## CASQ2 (Calsequestrin), Bos taurus

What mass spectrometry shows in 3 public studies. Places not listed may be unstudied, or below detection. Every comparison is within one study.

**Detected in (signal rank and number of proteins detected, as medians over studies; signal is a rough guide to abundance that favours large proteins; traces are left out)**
• skeletal muscle: #510 of 940 (1 study)
• myoblasts: #1800 of 4800 (1 study)

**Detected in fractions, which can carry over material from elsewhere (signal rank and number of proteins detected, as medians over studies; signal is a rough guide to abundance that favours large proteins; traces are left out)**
• heart, mitochondria: #200 of 3500 (1 study)

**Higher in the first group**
• conventional differentiation medium vs undifferentiated myoblasts in myoblast medium — primary bovine myoblast lines derived from skeletal muscle and expanded in culture — 4.5x (n=2)